== est – Esterase, Pseudomonas putida [Q88FR2] ==

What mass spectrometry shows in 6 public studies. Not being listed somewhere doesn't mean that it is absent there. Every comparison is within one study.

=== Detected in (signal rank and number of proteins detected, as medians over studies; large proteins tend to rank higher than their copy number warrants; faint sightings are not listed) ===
- cultured cells	rank 1300 of 2000 (4 studies, 970 to 1400)

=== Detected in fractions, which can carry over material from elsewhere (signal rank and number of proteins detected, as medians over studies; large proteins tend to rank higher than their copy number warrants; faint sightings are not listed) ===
- cultured cells, membranes	rank 730 of 2400 (1 study)

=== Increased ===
- engineered Pseudomonas putida KT2440 strain 2162 cells; fleQ deletion vs parent strain: 1.6x (n=4)

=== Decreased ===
- engineered Pseudomonas putida KT2440 strain grown in M9 minimal medium; L-malate added to D-alanine vs D-alanine alone: 4.1x (n=3)